**CWF19L1 (CWF19 like cell cycle control factor 1) in Bos taurus [E1BG07]**

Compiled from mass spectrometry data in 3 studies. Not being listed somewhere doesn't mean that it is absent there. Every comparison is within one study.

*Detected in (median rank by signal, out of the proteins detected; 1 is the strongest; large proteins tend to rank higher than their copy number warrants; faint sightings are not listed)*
- peripheral blood lymphocytes: #1200 of 1900 (1 study)

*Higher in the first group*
- conventional differentiation medium vs undifferentiated myoblasts in myoblast medium [primary bovine myoblast lines derived from skeletal muscle and expanded in culture]: 1.5x (n=2)

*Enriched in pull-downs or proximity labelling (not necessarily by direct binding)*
- anti-alpha4s pull-down vs OX8 control antibody pull-down [immunoprecipitates from bovine testis]: quantified only in anti-alpha4s (n=4)